== SERPINA3 Alpha-1-antichymotrypsin in Homo sapiens (entries 1 to 294 of 588) ==

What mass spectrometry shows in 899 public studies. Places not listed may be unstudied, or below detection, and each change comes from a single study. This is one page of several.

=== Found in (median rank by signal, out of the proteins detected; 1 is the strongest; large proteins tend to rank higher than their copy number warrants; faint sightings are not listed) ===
  olfactory mucosa: no. 13 of 3300 (1 study)
  amniotic fluid: no. 10 of 1700 (2 studies, 10 to 11)
  bile: no. 14 of 2000 (2 studies, 7 to 21)
  drain fluid: no. 12 of 1500 (1 study)
  surgical drain fluid: no. 15 of 1700 (1 study)
  skull: no. 24 of 4200 (2 studies, 10 to 38)
  municipal wastewater influent (microbial community with Homo sapiens): no. 47 of 9000 (1 study)
  aortic valve: no. 34 of 3800 (1 study)
  thoracic aorta: no. 46 of 6800 (1 study)
  femoral artery: no. 34 of 3600 (1 study)
  bronchoalveolar lavage fluid (Homo sapiens with Severe acute respiratory syndrome coronavirus 2): no. 16 of 720 (1 study)
  bronchoalveolar lavage fluid: no. 26 of 1800 (5 studies, 6 to 860)
  mitral valve: no. 36 of 3000 (1 study)
  uterine fluid: no. 36 of 2400 (1 study)
  vertebra: no. 59 of 5700 (1 study)
  mural thrombus: no. 33 of 1700 (1 study)
  follicular fluid: no. 20 of 590 (2 studies, 11 to 29)
  cerebrospinal fluid: no. 22 of 680 (34 studies, middle half 18 to 27)
  metastatic pancreatic ductal adenocarcinoma tumor: no. 69 of 7000 (1 study)
  vertebral bone marrow: no. 24 of 760 (1 study)
  dental calculus: no. 6 of 40 (3 studies, 5 to 12)
  dental calculus (microbial community with Homo sapiens): no. 10 of 86 (6 studies, 7 to 24)
  seroma fluid: no. 15 of 210 (1 study)
  aqueous humor: no. 28 of 700 (7 studies, 15 to 35)
  synovial fluid: no. 19 of 310 (3 studies, 8 to 22)
  sonicate fluid: no. 48 of 1900 (2 studies, 27 to 70)
  exhaled breath condensate: no. 19 of 270 (1 study)
  breast milk: no. 25 of 460 (1 study)
  meninges: no. 62 of 2800 (2 studies, 30 to 95)
  wound fluid: no. 33 of 750 (1 study)
  blood plasma (Homo sapiens with Severe acute respiratory syndrome coronavirus 2): no. 21 of 290 (1 study)
  blood serum: no. 23 of 310 (37 studies, middle half 15 to 30)
  vitreous humor: no. 32 of 600 (4 studies, 19 to 69)
  infrarenal aorta: no. 64 of 2300 (1 study)
  nasal secretions: no. 51 of 1400 (1 study)
  blood plasma: no. 26 of 310 (82 studies, middle half 18 to 33)
  pelvis: no. 120 of 5400 (1 study)
  exhaled breath condensate (Homo sapiens with Mycobacterium tuberculosis): no. 25 of 240 (1 study)
  liver metastasis: no. 140 of 7000 (1 study)
  NP/inner annulus fibrosus: no. 52 of 990 (1 study)
  sputum: no. 52 of 960 (5 studies, 17 to 200)
  lymph node perfusate: no. 66 of 1500 (1 study)
  cord blood plasma: no. 23 of 150 (1 study)
  blood: no. 58 of 950 (3 studies, 21 to 1400)
  tear fluid: no. 86 of 2100 (8 studies, middle half 76 to 130)
  trigeminal ganglion: no. 93 of 2300 (1 study)
  carotid artery: no. 68 of 1200 (2 studies, 42 to 95)
  inner annulus fibrosus: no. 62 of 970 (1 study)
  cerebrospinal fluid (Homo sapiens with Streptococcus pneumoniae): no. 26 of 160 (1 study)
  articular cartilage: no. 130 of 3800 (2 studies, 110 to 140)
  urine: no. 56 of 700 (16 studies, middle half 36 to 98)
  outer annulus fibrosus: no. 84 of 1500 (1 study)
  intervertebral disc: no. 83 of 1400 (1 study)
  nucleus pulposus: no. 48 of 450 (2 studies, 35 to 62)
  ovarian tumor: no. 200 of 7300 (3 studies, 120 to 280)
  breast: no. 110 of 2300 (6 studies, 60 to 320)
  lung: no. 130 of 3200 (10 studies, middle half 100 to 430)
  carotid atherosclerotic plaque: no. 130 of 3000 (2 studies, 88 to 170)
  thrombus: no. 100 of 1800 (2 studies, 73 to 130)
  vertebra bone marrow: no. 180 of 5400 (1 study)
  stool microbiome (microbial community with Homo sapiens): no. 66 of 720 (1 study)
  dental pulp: no. 74 of 870 (1 study)
  synovial membrane: no. 210 of 7000 (1 study)
  right ventricle myocardium: no. 140 of 2600 (1 study)
  lung adenocarcinoma: no. 190 of 4800 (2 studies, 30 to 340)
  lung tumor: no. 190 of 4700 (5 studies, 98 to 680)
  skull bone marrow: no. 180 of 4300 (1 study)
  pancreatic tumor: no. 200 of 5100 (4 studies, 96 to 290)
  gingival crevicular fluid (Homo sapiens with microbial community): no. 140 of 2500 (1 study)
  pleura: no. 210 of 5500 (1 study)
  ovarian carcinoma: no. 190 of 4400 (1 study)
  peritoneum: no. 53 of 320 (1 study)
  myocardium: no. 160 of 2800 (1 study)
  C3A cells: no. 180 of 3400 (1 study)
  feces: no. 75 of 610 (1 study)
  pancreatic tumor stroma: no. 140 of 1900 (1 study)
  dermal interstitial fluid: no. 110 of 1300 (1 study)
  craniopharyngioma: no. 190 of 3600 (1 study)
  esophageal epithelium: no. 160 of 2500 (1 study)
  platelet-rich fibrin: no. 44 of 180 (1 study)
  stool: no. 63 of 370 (1 study)
  mammary gland: no. 100 of 950 (1 study)
  cerebral thrombus: no. 77 of 530 (1 study)
  glioblastoma tumor: no. 190 of 3100 (1 study)
  gastric tumor tissue: no. 130 of 1500 (1 study)
  thyroid gland: no. 220 of 4000 (3 studies, 200 to 370)
  arterial media: no. 92 of 670 (1 study)
  intervertebral disc (Homo sapiens with Mycobacterium tuberculosis): no. 130 of 1400 (1 study)
  visceral adipose tissue: no. 170 of 2300 (3 studies, 120 to 250)
  left ventricle myocardium: no. 190 of 2700 (3 studies, 130 to 890)
  semen: no. 130 of 1300 (2 studies, 98 to 160)
  Calu-3 cells: no. 320 of 7400 (2 studies, 210 to 430)
  skin mast cells: no. 200 of 2900 (1 study)
  mature scar: no. 140 of 1400 (1 study)
  tear fluid and conjunctival cells: no. 120 of 1100 (1 study)
  melanoma: no. 330 of 7300 (3 studies, 230 to 1100)
  left ventricle: no. 270 of 5000 (5 studies, 200 to 510)
  pancreatic stroma: no. 170 of 2000 (1 study)
  uterosacral ligament: no. 120 of 870 (1 study)
  pelvis bone marrow: no. 300 of 5500 (1 study)
  paraganglioma: no. 240 of 3500 (1 study)
  rectal cancer: no. 250 of 4000 (1 study)
  colon submucosa/wall: no. 220 of 3000 (1 study)
  IVF culture medium: no. 38 of 88 (1 study)
  left atrium: no. 300 of 5300 (1 study)
  chorionic villi: no. 140 of 1100 (2 studies, 54 to 220)
  abdominal aorta: no. 100 of 600 (1 study)
  lymph node: no. 190 of 2000 (1 study)
  urinary bladder: no. 240 of 3100 (2 studies, 160 to 320)
  adipose tissue mast cells: no. 240 of 3000 (1 study)
  muscle-tendon tissue: no. 240 of 3000 (1 study)
  embryo: no. 160 of 1200 (1 study)
  kidney cortex: no. 310 of 4600 (2 studies, 240 to 380)
  brainstem: no. 290 of 4000 (1 study)
  subcutaneous adipose tissue: no. 250 of 3100 (4 studies, 120 to 360)
  lung alveoli: no. 190 of 1700 (1 study)
  seminal vesicle: no. 200 of 1800 (1 study)
  sural nerve: no. 150 of 920 (1 study)
  right atrium: no. 350 of 5200 (2 studies, 300 to 400)
  heart left ventricle: no. 270 of 3100 (5 studies, 220 to 450)
  medulloblastoma tumor: no. 450 of 8300 (1 study)
  gut microbiome (microbial community with Homo sapiens): no. 140 of 790 (1 study)
  breast tumor: no. 280 of 3200 (9 studies, middle half 170 to 380)
  fibroblastic foci: no. 220 of 2000 (2 studies, 120 to 320)
  right atrial appendage: no. 310 of 3900 (1 study)
  glioblastoma: no. 240 of 2300 (5 studies, 120 to 2200)
  medulloblastoma: no. 450 of 7700 (2 studies, 430 to 470)
  adrenal gland: no. 410 of 6300 (3 studies, 300 to 980)
  vertebral bone: no. 100 of 360 (1 study)
  skin: no. 230 of 1900 (14 studies, middle half 120 to 490)
  colon mucosa: no. 330 of 3700 (4 studies, 290 to 390)
  coronary artery: no. 160 of 880 (1 study)
  seminal plasma: no. 150 of 780 (1 study)
  stratum corneum: no. 330 of 3500 (1 study)
  articular cartilage superficial zone: no. 61 of 120 (1 study)
  kidney: no. 290 of 2700 (10 studies, middle half 230 to 500)
  lymph: no. 90 of 250 (1 study)
  melanoma tumor: no. 300 of 2700 (1 study)
  heart: no. 300 of 2800 (5 studies, 81 to 980)
  exocrine pancreas: no. 440 of 5800 (2 studies, 180 to 710)
  vagina (microbial community with Homo sapiens): no. 130 of 520 (1 study)
  left atrial appendage: no. 280 of 2200 (1 study)
  nasal mucosa: no. 290 of 2400 (2 studies, 220 to 370)
  alveoli: no. 220 of 1400 (1 study)
  anus: no. 300 of 2600 (1 study)
  colon: no. 410 of 4300 (9 studies, middle half 270 to 560)
  maternal-fetal contact region: no. 220 of 1200 (1 study)
  pancreatic tumor epithelium: no. 350 of 3200 (1 study)
  primary hepatocytes: no. 440 of 4900 (3 studies, 190 to 920)
  gastric tumor stroma: no. 250 of 1500 (1 study)
  tubulointerstitium: no. 230 of 1300 (1 study)
  epithelium overlying fibroblastic foci: no. 320 of 2500 (1 study)
  Calu-3 cells (Homo sapiens with Severe acute respiratory syndrome coronavirus 2): no. 560 of 7400 (4 studies, 200 to 700)
  anterior lens capsule: no. 480 of 5500 (1 study)
  intestine: no. 300 of 2200 (1 study)
  oral squamous cell carcinoma: no. 440 of 4600 (1 study)
  ECRF24 cells: no. 380 of 3300 (1 study)
  exocrine pancreas parenchyma: no. 340 of 2500 (1 study)
  saliva (microbial community with Homo sapiens): no. 230 of 1100 (1 study)
  pancreatic neuroendocrine neoplasm: no. 590 of 7000 (1 study)
  glomeruli: no. 250 of 1200 (4 studies, 120 to 420)
  oral squamous cell carcinoma tissue: no. 300 of 1700 (1 study)
  decidua: no. 320 of 1900 (1 study)
  breast lobules: no. 220 of 900 (1 study)
  prostate: no. 380 of 2500 (3 studies, 90 to 660)
  skeletal muscle interstitial fluid: no. 150 of 380 (1 study)
  bile duct: no. 400 of 2800 (2 studies, 130 to 680)
  glomerulus: no. 320 of 1600 (6 studies, 240 to 750)
  liver: no. 540 of 4700 (19 studies, middle half 440 to 780)
  head and neck squamous cell carcinoma tumor: no. 780 of 9200 (1 study)
  kidney tubulointerstitium: no. 680 of 6800 (1 study)
  pancreatic islets: no. 540 of 4100 (4 studies, 48 to 690)
  high-grade glioma: no. 500 of 3500 (2 studies, 260 to 730)
  colorectal tumor: no. 540 of 4000 (5 studies, 380 to 780)
  Burkitt lymphoma tumor: no. 600 of 4900 (1 study)
  saliva: no. 240 of 770 (11 studies, middle half 150 to 260)
  intracranial artery: no. 180 of 420 (1 study)
  tonsil: no. 520 of 3600 (2 studies, 510 to 540)
  ileum: no. 530 of 3500 (1 study)
  ovary: no. 540 of 3600 (2 studies, 63 to 1000)
  skin tumor: no. 730 of 6500 (1 study)
  feces (microbial community with Homo sapiens): no. 210 of 500 (4 studies, 15 to 930)
  peripheral blood leukemia cells: no. 720 of 5600 (3 studies, 640 to 1100)
  inner limiting membrane: no. 250 of 670 (1 study)
  tumor: no. 770 of 6200 (1 study)
  peripheral nerve: no. 210 of 450 (1 study)
  endometrial organoids: no. 330 of 1100 (1 study)
  olfactory bulb: no. 570 of 3000 (2 studies, 160 to 980)
  tumor interstitial fluid: no. 390 of 1400 (2 studies, 160 to 630)
  cardiac organoids: no. 870 of 6600 (1 study)
  CA1 region of hippocampus: no. 780 of 5300 (1 study)
  skeletal muscle: no. 500 of 2200 (15 studies, middle half 410 to 610)
  upper respiratory tract swabs (Homo sapiens with Severe acute respiratory syndrome coronavirus 2): no. 370 of 1200 (1 study)
  red blood cells: no. 240 of 490 (3 studies, 84 to 330)
  soleus muscle: no. 750 of 4700 (2 studies, 440 to 1100)
  vestibular schwannoma: no. 250 of 530 (1 study)
  gastric tumor tissue immune cells: no. 450 of 1600 (1 study)
  brain: no. 750 of 4500 (4 studies, 160 to 1800)
  cartilage chondrocytes: no. 630 of 3100 (1 study)
  esophagus: no. 670 of 3400 (5 studies, 260 to 1100)
  kidney tubules: no. 810 of 5000 (1 study)
  peripheral blood AML blasts: no. 870 of 5500 (1 study)
  white matter: no. 660 of 3100 (4 studies, 500 to 1900)
  small airway: no. 610 of 2600 (1 study)
  colorectal adenoma: no. 860 of 5200 (2 studies, 540 to 1200)
  AML blasts: no. 910 of 5800 (2 studies, 840 to 980)
  mammary xenograft tumor (Homo sapiens with Mus musculus): no. 1100 of 8100 (1 study)
  honeycomb cyst airway: no. 730 of 3500 (1 study)
  dorsolateral prefrontal cortex: no. 670 of 2800 (1 study)
  meningioma: no. 510 of 1600 (2 studies, 380 to 640)
  liver spheroids: no. 790 of 3700 (2 studies, 740 to 830)
  metastatic tumor: no. 590 of 2100 (1 study)
  blood neutrophils: no. 810 of 3800 (7 studies, 47 to 1000)
  cerebellar cortex: no. 510 of 1500 (1 study)
  epiretinal membrane: no. 460 of 1200 (1 study)
  thyroid: no. 590 of 1900 (3 studies, 270 to 770)
  substantia nigra: no. 770 of 3200 (4 studies, 290 to 1800)
  kidney stone: no. 280 of 400 (1 study)
  pancreas: no. 830 of 3600 (6 studies, 250 to 1200)
  adrenal medulla: no. 700 of 2400 (1 study)
  gingival crevicular fluid: no. 430 of 880 (1 study)
  placenta: no. 580 of 1600 (3 studies, 280 to 950)
  interventricular septum: no. 1100 of 5400 (1 study)
  ascending colon: no. 710 of 2300 (1 study)
  cerebral cortex: no. 1100 of 5500 (5 studies, 400 to 2100)
  jejunal mucosa: no. 1200 of 6400 (1 study)
  skeletal muscle fibers: no. 710 of 2200 (7 studies, 210 to 1100)
  appendix: no. 700 of 2000 (1 study)
  cartilage: no. 400 of 620 (1 study)
  hepatocyte spheroids: no. 900 of 3200 (3 studies, 240 to 1500)
  WM239A cells: no. 1400 of 7200 (1 study)
  sensorimotor cortex: no. 940 of 3200 (1 study)
  perirhinal cortex: no. 1200 of 4900 (1 study)
  articular chondrocytes: no. 1400 of 7200 (1 study)
  blood platelets: no. 950 of 3200 (3 studies, 690 to 2000)
  amnion: no. 770 of 2100 (1 study)
  type 1 skeletal muscle fibers: no. 730 of 1900 (1 study)
  monocytes: no. 940 of 2900 (4 studies, 780 to 1100)
  chorionic villus: no. 450 of 680 (1 study)
  type 2 skeletal muscle fibers: no. 770 of 1900 (1 study)
  frontal cortex: no. 1000 of 3500 (6 studies, 610 to 1700)
  occipital cortex: no. 1100 of 3800 (1 study)
  dental plaque (microbial community with Homo sapiens): no. 880 of 2500 (1 study)
  peripheral blood mononuclear cells: no. 1400 of 6100 (4 studies, 1100 to 2000)
  temporal cortex: no. 1300 of 4800 (2 studies, 1000 to 1500)
  hepatocytes: no. 1100 of 3500 (7 studies, 330 to 2000)
  skin organoid epidermis: no. 1600 of 7100 (1 study)
  cardiac microtissues: no. 980 of 2800 (1 study)
  dorsal subventricular zone: no. 520 of 770 (1 study)
  parietal cortex: no. 1200 of 3700 (1 study)
  HepAD38 cells: no. 1300 of 4400 (1 study)
  cerebellum: no. 1200 of 3700 (4 studies, 220 to 2300)
  dentate gyrus: no. 1400 of 4900 (1 study)
  HepG2 cells: no. 1600 of 7000 (16 studies, middle half 1100 to 2200)
  CD8+ T cells: no. 920 of 2100 (1 study)
  cerebellar white matter: no. 600 of 890 (1 study)
  temporal lobe: no. 1300 of 3800 (1 study)
  platelets: no. 1200 of 3300 (6 studies, 630 to 1700)
  middle temporal gyrus: no. 1200 of 3200 (1 study)
  intermediate monocytes: no. 1400 of 4100 (1 study)
  occipital artery: no. 1400 of 4200 (1 study)
  granulosa cells: no. 1700 of 5700 (1 study)
  monocytes (Homo sapiens with Zika virus): no. 1200 of 2800 (1 study)
  macrophages: no. 1400 of 3900 (1 study)
  infected red blood cells (Plasmodium falciparum with Homo sapiens): no. 980 of 1900 (1 study)
  induced regulatory T cells: no. 1300 of 3500 (1 study)
  naive T cells: no. 1700 of 5400 (1 study)
  gingiva: no. 870 of 1400 (1 study)
  organotypic epidermis: no. 1900 of 6700 (1 study)
  epidermis: no. 1100 of 2200 (2 studies, 1000 to 1200)
  T cells: no. 1400 of 3500 (2 studies, 1200 to 1600)
  hippocampus: no. 1500 of 4200 (3 studies, 1300 to 1900)
  testis: no. 1100 of 2000 (1 study)
  premotor cortex: no. 1500 of 3700 (1 study)
  prefrontal cortex: no. 1700 of 5100 (2 studies, 360 to 3100)
  MCF7 cells: no. 1900 of 6400 (7 studies, 1000 to 3400)
  MCF10A cells: no. 2000 of 6300 (5 studies, 1200 to 3100)
  proximal colon: no. 990 of 1600 (1 study)
  sperm: no. 1600 of 4000 (7 studies, 500 to 5900)
  distal colon: no. 1000 of 1600 (1 study)
  prostate tumor xenograft: no. 1000 of 1500 (1 study)
  HepaRG cells: no. 1300 of 2200 (1 study)
  entorhinal cortex: no. 1900 of 4800 (1 study)
  temporal artery: no. 1800 of 4200 (1 study)
  spleen: no. 1600 of 3200 (1 study)
  LN-229 cells: no. 1500 of 2900 (1 study)
  neutrophils: no. 1600 of 3200 (3 studies, 880 to 2100)
  colon goblet cells: no. 2400 of 6800 (1 study)
  choroid plexus organoids: no. 2300 of 6300 (1 study)
  transplanted colon organoids: no. 2400 of 6700 (1 study)
  bronchial epithelial cells: no. 2100 of 4600 (2 studies, 1300 to 2900)
  CD34+ bone marrow cells: no. 2000 of 4100 (1 study)
  activated CD4+ T cells: no. 1900 of 3400 (1 study)
  bone marrow plasma cells: no. 2000 of 3900 (1 study)